**At1g35220 FAM91 carboxy-terminus protein in Arabidopsis thaliana**

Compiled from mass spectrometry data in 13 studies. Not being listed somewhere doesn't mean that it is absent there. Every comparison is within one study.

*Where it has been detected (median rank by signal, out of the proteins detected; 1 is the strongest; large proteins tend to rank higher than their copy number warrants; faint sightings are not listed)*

- embryo  no. 570 of 1900 (1 study)
- cultured cells  no. 1800 of 2800 (1 study)
- dry seed  no. 1900 of 2800 (1 study)
- seedling  no. 2800 of 5800 (3 studies, 2300 to 3800)
- whole plant  no. 4000 of 8400 (2 studies, 3800 to 4200)
- root  no. 3500 of 6200 (2 studies, 2400 to 4600)
- seed  no. 4700 of 7800 (1 study)

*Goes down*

- leaves of 28-day-old Arabidopsis thaliana plants | pNHP1 line vs wild type | 9.5× (n=3)
- leaves of 28-day-old Arabidopsis thaliana plants | pNHP2 line vs wild type | 9.5× (n=3)
- Arabidopsis thaliana plants | nitrogen starvation vs control with nitrogen, in atg7 knockout | 2.1× (n=4)

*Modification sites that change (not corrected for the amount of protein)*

- S232 phosphorylation (AT1G35220): Arabidopsis thaliana suspension cell cultures | phosphate vs phosphate-starved | 4.1× higher (n=4)
- S238 phosphorylation (AT1G35220): Arabidopsis thaliana suspension cell cultures | phosphate vs phosphate-starved | 10× higher (n=4)